# Effect of the eIF4A inhibitor CR-1-31-B on the proteome of vemurafenib-resistant human A375R melanoma cells (1 to 332 of 664)

A375R cells were derived from the BRAF V600E melanoma line A375 by prolonged selection in the BRAF inhibitor vemurafenib (PLX4032). They were treated for 36 hours with 10 nM CR-1-31-B or DMSO vehicle. CR-1-31-B is a rocaglate that clamps the helicase eIF4A onto mRNA and inhibits translation initiation of eIF4A-dependent transcripts.

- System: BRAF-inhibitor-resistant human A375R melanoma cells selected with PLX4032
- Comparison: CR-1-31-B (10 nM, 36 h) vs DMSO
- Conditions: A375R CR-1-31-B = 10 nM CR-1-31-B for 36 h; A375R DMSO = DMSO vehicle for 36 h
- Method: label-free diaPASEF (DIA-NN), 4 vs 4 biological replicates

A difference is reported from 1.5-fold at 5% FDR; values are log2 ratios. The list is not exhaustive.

Of 5209 proteins compared, 235 were higher and 429 lower in “A375R CR-1-31-B” than in “A375R DMSO”.

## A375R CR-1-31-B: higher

| Gene | Description | Log2 fold change | Consistent replicates |
| --- | --- | --- | --- |
| RRM2 | Ribonucleoside-diphosphate reductase subunit M2 | +2.0 | 4/4 |
| IREB2 | Iron-responsive element-binding protein 2 | +1.8 | 3/3 |
| RIOK3 | Serine/threonine-protein kinase RIO3 | +1.7 | 4/4 |
| SQSTM1 | Sequestosome-1 | +1.7 | 4/4 |
| PLIN2 | Perilipin-2 | +1.4 | 4/4 |
| FAT1 | Protocadherin Fat 1 | +1.4 | 4/4 |
| HLA-DQA1 | HLA class II histocompatibility antigen, DQ alpha 1 chain | +1.4 | 4/4 |
| CASC3 | Protein CASC3 | +1.4 | 4/4 |
| HLA-DPA1 | HLA class II histocompatibility antigen, DP alpha 1 chain | +1.4 | 4/4 |
| CKAP2 | Cytoskeleton-associated protein 2 | +1.3 | 4/4 |
| TUBB2A | Tubulin beta-2A chain | +1.3 | 4/4 |
| KIF2C | Kinesin-like protein KIF2C | +1.3 | 4/4 |
| HLA-DQB1 | HLA class II histocompatibility antigen, DQ beta 1 chain | +1.3 | 4/4 |
| NUFIP2 | FMR1-interacting protein NUFIP2 | +1.3 | 4/4 |
| METAP2 | Methionine aminopeptidase 2 | +1.3 | 4/4 |
| SLC39A14 | Metal cation symporter ZIP14 | +1.2 | 4/4 |
| SLC38A2 | Sodium-coupled neutral amino acid symporter 2 | +1.2 | 4/4 |
| ZFP36L1 | mRNA decay activator protein ZFP36L1 | +1.2 | 2/2 |
| HLA-DPB1 | HLA class II histocompatibility antigen, DP beta 1 chain | +1.2 | 4/4 |
| HMOX1 | Heme oxygenase 1 | +1.1 | 4/4 |
| SLC30A1 | Proton-coupled zinc antiporter SLC30A1 | +1.1 | 4/4 |
| FTL | Ferritin light chain | +1.1 | 4/4 |
| LCP1 | Plastin-2 | +1.1 | 4/4 |
| YOD1 | Ubiquitin thioesterase OTU1 | +1.1 | 4/4 |
| EEF1B2 | Elongation factor 1-beta | +1.1 | 4/4 |
| CD44 | CD44 antigen | +1.1 | 4/4 |
| CDKN2AIPNL | CDKN2AIP N-terminal-like protein | +1.1 | 4/4 |
| STARD13 | StAR-related lipid transfer protein 13 | +1.1 | 4/4 |
| TPM1 | Tropomyosin alpha-1 chain | +1.1 | 4/4 |
| IRGQ | Immunity-related GTPase family Q protein | +1.1 | 4/4 |
| HASPIN | Serine/threonine-protein kinase haspin | +1.0 | 4/4 |
| FABP5 | Fatty acid-binding protein 5 | +1.0 | 4/4 |
| SRFBP1 | Serum response factor-binding protein 1 | +1.0 | 4/4 |
| ZNF277 | Zinc finger protein 277 | +1.0 | 4/4 |
| H1-4 | Histone H1.4 | +1.0 | 4/4 |
| GAN | Gigaxonin | +1.0 | 4/4 |
| TANC2 | Tetratricopeptide repeat, ankyrin repeat and coiled-coil containing 2 | +1.0 | 4/4 |
| BRWD1 | Bromodomain and WD repeat-containing protein 1 | +1.0 | 2/2 |
| SPTY2D1 | Protein SPT2 homolog | +1.0 | 4/4 |
| NOP53 | Ribosome biogenesis protein NOP53 | +1.0 | 4/4 |
| TARBP1 | tRNA (guanosine(18)-2'-O)-methyltransferase TARBP1 | +1.0 | 4/4 |
| NEFL | Neurofilament light polypeptide | +1.0 | 4/4 |
| RIOK1 | Serine/threonine-protein kinase RIO1 | +1.0 | 4/4 |
| TOP2A | DNA topoisomerase 2-alpha | +1.0 | 4/4 |
| EIF3J | Eukaryotic translation initiation factor 3 subunit J | +1.0 | 4/4 |
| C11orf68 | UPF0696 protein C11orf68 | +1.0 | 4/4 |
| NAMPT | Nicotinamide phosphoribosyltransferase | +1.0 | 4/4 |
| SURF6 | Surfeit locus protein 6 | +1.0 | 4/4 |
| MTHFD2 | Bifunctional methylenetetrahydrofolate dehydrogenase/cyclohydrolase, mitochondrial | +0.9 | 4/4 |
| LPXN | Leupaxin | +0.9 | 4/4 |
| METTL2B | tRNA N(3)-cytidine methyltransferase METTL2B | +0.9 | 4/4 |
| MYADM | Myeloid-associated differentiation marker | +0.9 | 4/4 |
| ZNF654 | Zinc finger protein 654 | +0.9 | 3/3 |
| YRDC | Threonylcarbamoyl-AMP synthase | +0.9 | 4/4 |
| RABGGTB | Geranylgeranyl transferase type-2 subunit beta | +0.9 | 4/4 |
| RCE1 | CAAX prenyl protease 2 | +0.9 | 4/4 |
| NOC3L | Nucleolar complex protein 3 homolog | +0.9 | 4/4 |
| C1orf52 | UPF0690 protein C1orf52 | +0.9 | 4/4 |
| NT5C3A | Cytosolic 5'-nucleotidase 3A | +0.9 | 4/4 |
| HMGCS1 | Hydroxymethylglutaryl-CoA synthase, cytoplasmic | +0.9 | 4/4 |
| EHD1 | EH domain-containing protein 1 | +0.9 | 4/4 |
| IBA57 | Iron-sulfur cluster assembly factor IBA57, mitochondrial | +0.9 | 4/4 |
| TNFRSF10A | Tumor necrosis factor receptor superfamily member 10A | +0.9 | 4/4 |
| ASNS | Asparagine synthetase [glutamine-hydrolyzing] | +0.9 | 4/4 |
| CCDC59 | Thyroid transcription factor 1-associated protein 26 | +0.9 | 4/4 |
| KLHL11 | Kelch-like protein 11 | +0.9 | 4/4 |
| TMEM97 | Sigma intracellular receptor 2 | +0.9 | 4/4 |
| TPT1 | Translationally-controlled tumor protein | +0.9 | 4/4 |
| UTP23 | rRNA-processing protein UTP23 homolog | +0.9 | 4/4 |
| UBLCP1 | Ubiquitin-like domain-containing CTD phosphatase 1 | +0.9 | 4/4 |
| UNG | Uracil-DNA glycosylase | +0.8 | 4/4 |
| RBMS2 | RNA-binding motif, single-stranded-interacting protein 2 | +0.8 | 4/4 |
| NSA2 | Ribosome biogenesis protein NSA2 homolog | +0.8 | 4/4 |
| ELL | RNA polymerase II elongation factor ELL | +0.8 | 4/4 |
| SLX9 | Ribosome biogenesis protein SLX9 homolog | +0.8 | 4/4 |
| EIF1 | Eukaryotic translation initiation factor 1 | +0.8 | 4/4 |
| PPCDC | Phosphopantothenoylcysteine decarboxylase | +0.8 | 4/4 |
| EEF1D | Elongation factor 1-delta | +0.8 | 4/4 |
| GRPEL2 | GrpE protein homolog 2, mitochondrial | +0.8 | 4/4 |
| NISCH | Nischarin | +0.8 | 4/4 |
| MEMO1 | Protein MEMO1 | +0.8 | 4/4 |
| TMEM87A | Transmembrane protein 87A | +0.8 | 4/4 |
| TMBIM1 | Transmembrane BAX inhibitor motif containing 1 | +0.8 | 4/4 |
| EEF1A1 | Elongation factor 1-alpha 1 | +0.8 | 4/4 |
| TUBB6 | Tubulin beta-6 chain | +0.8 | 4/4 |
| TACC3 | Transforming acidic coiled-coil-containing protein 3 | +0.8 | 4/4 |
| UBAP2 | Ubiquitin-associated protein 2 | +0.8 | 4/4 |
| KLHL18 | Kelch-like protein 18 | +0.8 | 4/4 |
| TFRC | Transferrin receptor protein 1 | +0.8 | 4/4 |
| NOM1 | Nucleolar MIF4G domain-containing protein 1 | +0.8 | 4/4 |
| TSR2 | Pre-rRNA-processing protein TSR2 homolog | +0.8 | 4/4 |
| TUBB4B | Tubulin beta-4B chain | +0.8 | 4/4 |
| TAGLN3 | Transgelin-3 | +0.8 | 4/4 |
| SEC24B | Protein transport protein Sec24B | +0.8 | 4/4 |
| CAPRIN1 | Caprin-1 | +0.8 | 4/4 |
| RAPH1 | Ras-associated and pleckstrin homology domains-containing protein 1 | +0.8 | 4/4 |
| GNL2 | Nucleolar GTP-binding protein 2 | +0.8 | 4/4 |
| TUBB3 | Tubulin beta-3 chain | +0.8 | 4/4 |
| ICAM1 | Intercellular adhesion molecule 1 | +0.8 | 4/4 |
| PDCD2 | Programmed cell death protein 2 | +0.8 | 4/4 |
| S100A6 | Protein S100-A6 | +0.8 | 4/4 |
| YBX1 | Y-box-binding protein 1 | +0.8 | 4/4 |
| SMTN | Smoothelin | +0.8 | 4/4 |
| NMNAT1 | Nicotinamide/nicotinic acid mononucleotide adenylyltransferase 1 | +0.8 | 4/4 |
| KPNA2 | Importin subunit alpha-1 | +0.8 | 4/4 |
| GTPBP3 | 5-taurinomethyluridine-[tRNA] synthase subunit GTPB3, mitochondrial | +0.7 | 4/4 |
| SLC7A5 | Large neutral amino acids transporter small subunit 1 | +0.7 | 4/4 |
| LGALS3 | Galectin-3 | +0.7 | 4/4 |
| TOR2A | Torsin-2A | +0.7 | 4/4 |
| PPP1R18 | Phostensin | +0.7 | 4/4 |
| EEF1G | Elongation factor 1-gamma | +0.7 | 4/4 |
| CDCA5 | Sororin | +0.7 | 4/4 |
| TUBB4A | Tubulin beta-4A chain | +0.7 | 4/4 |
| EEF2 | Elongation factor 2 | +0.7 | 4/4 |
| CISD1 | CDGSH iron-sulfur domain-containing protein 1 | +0.7 | 4/4 |
| LLPH | Protein LLP homolog | +0.7 | 4/4 |
| FAM83D | Protein FAM83D | +0.7 | 3/3 |
| RASA3 | Ras GTPase-activating protein 3 | +0.7 | 4/4 |
| SERPINB8 | Serpin B8 | +0.7 | 4/4 |
| NSMAF | Protein FAN | +0.7 | 4/4 |
| DDX52 | Probable ATP-dependent RNA helicase DDX52 | +0.7 | 4/4 |
| ERCC6 | DNA excision repair protein ERCC-6 | +0.7 | 4/4 |
| GPRC5A | Retinoic acid-induced protein 3 | +0.7 | 4/4 |
| MTMR10 | Myotubularin-related protein 10 | +0.7 | 4/4 |
| ALG2 | Alpha-1,3/1,6-mannosyltransferase ALG2 | +0.7 | 4/4 |
| HNRNPDL | Heterogeneous nuclear ribonucleoprotein D-like | +0.7 | 4/4 |
| WDR74 | WD repeat-containing protein 74 | +0.7 | 4/4 |
| EIF4B | Eukaryotic translation initiation factor 4B | +0.7 | 4/4 |
| SOD2 | Superoxide dismutase [Mn], mitochondrial | +0.7 | 4/4 |
| ACBD5 | Acyl-CoA-binding domain-containing protein 5 | +0.7 | 4/4 |
| ADPRS | ADP-ribosylhydrolase ARH3 | +0.7 | 4/4 |
| AFG2B | ATPase family gene 2 protein homolog B | +0.7 | 4/4 |
| EIF4A1 | Eukaryotic initiation factor 4A-I | +0.7 | 4/4 |
| RRP15 | RRP15-like protein | +0.7 | 4/4 |
| EIF4A2 | Eukaryotic initiation factor 4A-II | +0.7 | 4/4 |
| KIF23 | Kinesin-like protein KIF23 | +0.7 | 4/4 |
| UMPS | Uridine 5'-monophosphate synthase | +0.7 | 4/4 |
| FHL3 | Four and a half LIM domains protein 3 | +0.7 | 4/4 |
| THUMPD1 | THUMP domain-containing protein 1 | +0.7 | 4/4 |
| SRXN1 | Sulfiredoxin-1 | +0.7 | 4/4 |
| RNF114 | E3 ubiquitin-protein ligase RNF114 | +0.7 | 4/4 |
| RRP12 | RRP12-like protein | +0.7 | 4/4 |
| RBM3 | RNA-binding protein 3 | +0.7 | 4/4 |
| RSL24D1 | Probable ribosome biogenesis protein RLP24 | +0.7 | 4/4 |
| GOLT1B | Vesicle transport protein GOT1B | +0.7 | 4/4 |
| SDAD1 | Protein SDA1 homolog | +0.7 | 4/4 |
| KIF11 | Kinesin-like protein KIF11 | +0.7 | 4/4 |
| ATL2 | Atlastin-2 | +0.7 | 4/4 |
| TXNIP | Thioredoxin-interacting protein | +0.7 | 4/4 |
| XPO4 | Exportin-4 | +0.7 | 4/4 |
| NOP16 | Nucleolar protein 16 | +0.7 | 4/4 |
| GNL3 | Guanine nucleotide-binding protein-like 3 | +0.7 | 4/4 |
| DDX5 | Probable ATP-dependent RNA helicase DDX5 | +0.7 | 4/4 |
| FCHO2 | F-BAR domain only protein 2 | +0.7 | 4/4 |
| SMAP1 | Stromal membrane-associated protein 1 | +0.7 | 4/4 |
| DDX51 | ATP-dependent RNA helicase DDX51 | +0.7 | 4/4 |
| NAP1L1 | Nucleosome assembly protein 1 like 1 | +0.7 | 4/4 |
| EIF2D | Eukaryotic translation initiation factor 2D | +0.7 | 4/4 |
| NNMT | Nicotinamide N-methyltransferase | +0.7 | 4/4 |

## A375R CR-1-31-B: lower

| Gene | Protein name | Log2 fold change | Consistent replicates |
| --- | --- | --- | --- |
| SPARC | SPARC | -3.2 | 4/4 |
| ISG20 | Interferon-stimulated gene 20 kDa protein | -2.5 | 4/4 |
| MLF2 | Myeloid leukemia factor 2 | -2.5 | 4/4 |
| LAMC1 | Laminin subunit gamma-1 | -2.3 | 4/4 |
| LOXL4 | Lysyl oxidase homolog 4 | -2.2 | 2/2 |
| GOLM1 | Golgi membrane protein 1 | -2.0 | 4/4 |
| SCD | Stearoyl-CoA desaturase | -2.0 | 4/4 |
| BCKDK | Branched-chain alpha-ketoacid dehydrogenase kinase | -1.9 | 4/4 |
| LAMB1 | Laminin subunit beta-1 | -1.9 | 4/4 |
| WRAP73 | WD repeat-containing protein WRAP73 | -1.9 | 3/3 |
| TIMMDC1 | Complex I assembly factor TIMMDC1, mitochondrial | -1.9 | 2/2 |
| NEU1 | Sialidase-1 | -1.8 | 2/2 |
| LGALS3BP | Galectin-3-binding protein | -1.8 | 4/4 |
| SERPINE2 | Glia-derived nexin | -1.8 | 4/4 |
| ROBO1 | Roundabout homolog 1 | -1.7 | 2/2 |
| AMOTL1 | Angiomotin-like protein 1 | -1.7 | 4/4 |
| CDK4 | Cyclin-dependent kinase 4 | -1.6 | 4/4 |
| STAT2 | Signal transducer and activator of transcription 2 | -1.6 | 3/3 |
| L1CAM | Neural cell adhesion molecule L1 | -1.6 | 3/3 |
| ITGA1 | Integrin alpha-1 | -1.5 | 4/4 |
| PREPL | Prolyl endopeptidase-like | -1.5 | 4/4 |
| COL4A2 | Collagen alpha-2(IV) chain | -1.5 | 4/4 |
| CTSZ | Cathepsin Z | -1.5 | 4/4 |
| GTSF1 | Gametocyte-specific factor 1 | -1.5 | 3/3 |
| APOBEC3C | DNA dC->dU-editing enzyme APOBEC-3C | -1.5 | 4/4 |
| LOXL3 | Lysyl oxidase homolog 3 | -1.4 | 3/3 |
| TPX2 | Targeting protein for Xklp2 | -1.4 | 4/4 |
| SFN | 14-3-3 protein sigma | -1.4 | 2/2 |
| WDR45 | WD repeat domain phosphoinositide-interacting protein 4 | -1.4 | 4/4 |
| APOBEC3B | DNA dC->dU-editing enzyme APOBEC-3B | -1.4 | 4/4 |
| UBE2T | Ubiquitin-conjugating enzyme E2 T | -1.4 | 4/4 |
| RNF181 | E3 ubiquitin-protein ligase RNF181 | -1.4 | 4/4 |
| SIL1 | Nucleotide exchange factor SIL1 | -1.3 | 4/4 |
| PPP2R1B | Serine/threonine-protein phosphatase 2A 65 kDa regulatory subunit A beta isoform | -1.3 | 4/4 |
| HLTF | Helicase-like transcription factor | -1.3 | 4/4 |
| PGPEP1 | Pyroglutamyl-peptidase 1 | -1.3 | 3/3 |
| PRORP | Mitochondrial ribonuclease P catalytic subunit | -1.3 | 4/4 |
| ECT2 | Protein ECT2 | -1.3 | 2/2 |
| ITGB5 | Integrin beta-5 | -1.3 | 4/4 |
| GSK3B | Glycogen synthase kinase-3 beta | -1.3 | 4/4 |
| PRKAR1A | cAMP-dependent protein kinase type I-alpha regulatory subunit | -1.3 | 4/4 |
| COQ8B | Atypical kinase COQ8B, mitochondrial | -1.3 | 4/4 |
| TCAF1 | TRPM8 channel-associated factor 1 | -1.3 | 4/4 |
| CIB1 | Calcium and integrin-binding protein 1 | -1.2 | 2/2 |
| MELTF | Melanotransferrin | -1.2 | 4/4 |
| DEGS1 | Sphingolipid delta(4)-desaturase DES1 | -1.2 | 4/4 |
| TIMP3 | Metalloproteinase inhibitor 3 | -1.2 | 4/4 |
| STING1 | Stimulator of interferon genes protein | -1.2 | 2/2 |
| ALAS1 | 5-aminolevulinate synthase, non-specific, mitochondrial | -1.2 | 4/4 |
| TAF7 | Transcription initiation factor TFIID subunit 7 | -1.2 | 2/2 |
| MPG | DNA-3-methyladenine glycosylase | -1.2 | 4/4 |
| CHCHD2 | Coiled-coil-helix-coiled-coil-helix domain-containing protein 2 | -1.2 | 4/4 |
| GPC6 | Glypican-6 | -1.2 | 3/3 |
| CSNK1E | Casein kinase I isoform epsilon | -1.2 | 4/4 |
| BRD3 | Bromodomain-containing protein 3 | -1.2 | 4/4 |
| FKBP8 | Peptidyl-prolyl cis-trans isomerase FKBP8 | -1.2 | 4/4 |
| ADD1 | Alpha-adducin | -1.2 | 4/4 |
| GRB2 | Growth factor receptor-bound protein 2 | -1.2 | 4/4 |
| SOX5 | Transcription factor SOX-5 | -1.2 | 4/4 |
| TPBG | Trophoblast glycoprotein | -1.1 | 3/3 |
| OGT | UDP-N-acetylglucosamine--peptide N-acetylglucosaminyltransferase 110 kDa subunit | -1.1 | 4/4 |
| TRAPPC5 | Trafficking protein particle complex subunit 5 | -1.1 | 4/4 |
| CKS1B | Cyclin-dependent kinases regulatory subunit 1 | -1.1 | 4/4 |
| VGF | Neurosecretory protein VGF | -1.1 | 4/4 |
| P4HA2 | Prolyl 4-hydroxylase subunit alpha-2 | -1.1 | 4/4 |
| SAMD1 | Sterile alpha motif domain-containing protein 1 | -1.1 | 4/4 |
| SPRED1 | Sprouty-related, EVH1 domain-containing protein 1 | -1.1 | 2/2 |
| ARHGAP4 | Rho GTPase-activating protein 4 | -1.1 | 4/4 |
| DYNC2I2 | Cytoplasmic dynein 2 intermediate chain 2 | -1.1 | 3/3 |
| ENG | Endoglin | -1.1 | 4/4 |
| ADAM10 | Disintegrin and metalloproteinase domain-containing protein 10 | -1.1 | 3/3 |
| CDC123 | Translation initiation factor eIF2 assembly protein | -1.1 | 4/4 |
| CD96 | T-cell surface protein tactile | -1.1 | 3/3 |
| HMGN4 | High mobility group nucleosome-binding domain-containing protein 4 | -1.1 | 4/4 |
| BCAR3 | Breast cancer anti-estrogen resistance protein 3 | -1.0 | 4/4 |
| USP19 | Ubiquitin carboxyl-terminal hydrolase 19 | -1.0 | 4/4 |
| MTFR1L | Mitochondrial fission regulator 1-like | -1.0 | 4/4 |
| SPC25 | Kinetochore protein Spc25 | -1.0 | 2/2 |
| DUSP4 | Dual specificity protein phosphatase 4 | -1.0 | 3/3 |
| COA3 | Cytochrome c oxidase assembly factor 3 homolog, mitochondrial | -1.0 | 4/4 |
| SUN2 | SUN domain-containing protein 2 | -1.0 | 4/4 |
| ANLN | Anillin | -1.0 | 4/4 |
| L1RE1 | LINE-1 retrotransposable element ORF1 protein | -1.0 | 4/4 |
| SPDL1 | Protein Spindly | -1.0 | 2/2 |
| ETV6 | Transcription factor ETV6 | -1.0 | 2/2 |
| IPO8 | Importin-8 | -1.0 | 4/4 |
| IFT20 | Intraflagellar transport protein 20 homolog | -1.0 | 2/2 |
| MPDZ | Multiple PDZ domain protein | -1.0 | 3/3 |
| DHRS3 | Short-chain dehydrogenase/reductase 3 | -1.0 | 4/4 |
| PPOX | Protoporphyrinogen oxidase | -1.0 | 4/4 |
| PTGFRN | Prostaglandin F2 receptor negative regulator | -1.0 | 4/4 |
| ELF1 | ETS-related transcription factor Elf-1 | -1.0 | 4/4 |
| ATP2B4 | Plasma membrane calcium-transporting ATPase 4 | -1.0 | 4/4 |
| NUF2 | Kinetochore protein Nuf2 | -1.0 | 2/2 |
| LRSAM1 | E3 ubiquitin-protein ligase LRSAM1 | -1.0 | 4/4 |
| ALCAM | CD166 antigen | -1.0 | 4/4 |
| CENPH | Centromere protein H | -1.0 | 4/4 |
| FBXO3 | F-box only protein 3 | -1.0 | 4/4 |
| MAGEA10 | Melanoma-associated antigen 10 | -1.0 | 4/4 |
| NTHL1 | Endonuclease III-like protein 1 | -1.0 | 4/4 |
| BCAM | Basal cell adhesion molecule | -1.0 | 3/3 |
| RETREG2 | Reticulophagy regulator 2 | -1.0 | 2/2 |
| SH2B3 | SH2B adapter protein 3 | -1.0 | 3/3 |
| CHMP4B | Charged multivesicular body protein 4b | -1.0 | 4/4 |
| SNX17 | Sorting nexin-17 | -1.0 | 4/4 |
| PBXIP1 | Pre-B-cell leukemia transcription factor-interacting protein 1 | -1.0 | 2/2 |
| DUS2 | tRNA-dihydrouridine(20) synthase [NAD(P)+]-like | -1.0 | 4/4 |
| RPS6KA3 | Ribosomal protein S6 kinase alpha-3 | -1.0 | 4/4 |
| PALS1 | Protein PALS1 | -0.9 | 2/2 |
| IRS2 | Insulin receptor substrate 2 | -0.9 | 4/4 |
| PLOD2 | Procollagen-lysine,2-oxoglutarate 5-dioxygenase 2 | -0.9 | 4/4 |
| MEF2D | Myocyte-specific enhancer factor 2D | -0.9 | 4/4 |
| DDA1 | DET1- and DDB1-associated protein 1 | -0.9 | 4/4 |
| RAB3A | Ras-related protein Rab-3A | -0.9 | 4/4 |
| SPART | Spartin | -0.9 | 4/4 |
| LPCAT4 | Lysophospholipid acyltransferase LPCAT4 | -0.9 | 4/4 |
| RNASEL | 2-5A-dependent ribonuclease | -0.9 | 3/3 |
| SPC24 | Kinetochore protein Spc24 | -0.9 | 4/4 |
| SENP3 | Sentrin-specific protease 3 | -0.9 | 4/4 |
| MVP | Major vault protein | -0.9 | 4/4 |
| TBC1D5 | TBC1 domain family member 5 | -0.9 | 4/4 |
| KMT2D | Histone-lysine N-methyltransferase 2D | -0.9 | 2/2 |
| TDRKH | Tudor and KH domain-containing protein | -0.9 | 2/2 |
| TIMM8B | Mitochondrial import inner membrane translocase subunit Tim8 B | -0.9 | 4/4 |
| NOTCH2 | Neurogenic locus notch homolog protein 2 | -0.9 | 4/4 |
| CC2D1A | Coiled-coil and C2 domain-containing protein 1A | -0.9 | 4/4 |
| ACOX1 | Peroxisomal acyl-coenzyme A oxidase 1 | -0.9 | 4/4 |
| OGA | Protein O-GlcNAcase | -0.9 | 4/4 |
| SELENON | Selenoprotein N | -0.9 | 3/3 |
| MPRIP | Myosin phosphatase Rho-interacting protein | -0.9 | 4/4 |
| APOL2 | Apolipoprotein L2 | -0.9 | 3/3 |
| NIPBL | Nipped-B protein | -0.9 | 4/4 |
| YME1L1 | ATP-dependent zinc metalloprotease YME1L1 | -0.9 | 4/4 |
| HAUS1 | HAUS augmin-like complex subunit 1 | -0.9 | 2/2 |
| AKT2 | RAC-beta serine/threonine-protein kinase | -0.9 | 4/4 |
| SOX10 | Transcription factor SOX-10 | -0.9 | 4/4 |
| MKNK1 | MAP kinase-interacting serine/threonine-protein kinase 1 | -0.9 | 3/3 |
| COMMD8 | COMM domain-containing protein 8 | -0.9 | 4/4 |
| RBFOX2 | RNA binding protein fox-1 homolog 2 | -0.9 | 4/4 |
| TRIP11 | Thyroid receptor-interacting protein 11 | -0.9 | 4/4 |
| DNASE2 | Deoxyribonuclease-2-alpha | -0.9 | 4/4 |
| PROCR | Endothelial protein C receptor | -0.9 | 2/2 |
| ATP13A1 | Endoplasmic reticulum transmembrane helix translocase | -0.9 | 4/4 |
| TP53BP2 | Apoptosis-stimulating of p53 protein 2 | -0.9 | 4/4 |
| SCOC | Short coiled-coil protein | -0.9 | 4/4 |
| LRATD2 | Protein LRATD2 | -0.9 | 4/4 |
| NR2F6 | Nuclear receptor subfamily 2 group F member 6 | -0.9 | 4/4 |
| DNTTIP1 | Deoxynucleotidyltransferase terminal-interacting protein 1 | -0.9 | 2/2 |
| HERC2 | E3 ubiquitin-protein ligase HERC2 | -0.9 | 4/4 |
| GHITM | Growth hormone-inducible transmembrane protein | -0.9 | 4/4 |
| MAGEC2 | Melanoma-associated antigen C2 | -0.9 | 4/4 |
| ECE1 | Endothelin-converting enzyme 1 | -0.9 | 4/4 |
| HMCES | Abasic site processing protein HMCES | -0.9 | 4/4 |
| CAB39 | Calcium-binding protein 39 | -0.9 | 4/4 |
| ARL2BP | ADP-ribosylation factor-like protein 2-binding protein | -0.9 | 4/4 |
| ITPK1 | Inositol-tetrakisphosphate 1-kinase | -0.9 | 4/4 |
| PYGO2 | Pygopus homolog 2 | -0.9 | 3/3 |
| CFDP1 | Craniofacial development protein 1 | -0.9 | 4/4 |
| SIPA1 | Signal-induced proliferation-associated protein 1 | -0.9 | 3/3 |

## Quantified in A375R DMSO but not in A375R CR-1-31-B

| Gene | Name | Replicates detected |
| --- | --- | --- |
| EXTL2 | Exostosin-like 2 | 4/4 |
| SHKBP1 | SH3KBP1-binding protein 1 | 4/4 |
| TEX30 | Testis-expressed protein 30 | 4/4 |
| PDCD4 | Programmed cell death protein 4 | 4/4 |
| SV2A | Synaptic vesicle glycoprotein 2A | 4/4 |
| NPRL3 | GATOR1 complex protein NPRL3 | 4/4 |
| CEP55 | Centrosomal protein of 55 kDa | 4/4 |
| PDK3 | [Pyruvate dehydrogenase (acetyl-transferring)] kinase isozyme 3, mitochondrial | 4/4 |
| PLTP | Phospholipid transfer protein | 4/4 |
| CTNNBIP1 | Beta-catenin-interacting protein 1 | 4/4 |
| PLD3 | 5'-3' exonuclease PLD3 | 4/4 |
| SDF4 | 45 kDa calcium-binding protein | 4/4 |
| SERPINA3 | Alpha-1-antichymotrypsin | 4/4 |
| RASSF8 | Ras association domain-containing protein 8 | 4/4 |

Secreted and extracellular-matrix proteins are prominent among the decreases, including SPARC, laminin beta-1 and gamma-1, collagen IV alpha-2 and the lysyl oxidase-like enzymes LOXL3 and LOXL4. Iron-handling proteins such as IREB2, ferritin light chain and heme oxygenase 1 increase, as do HLA class II chains and SQSTM1. CDK4 also falls about threefold.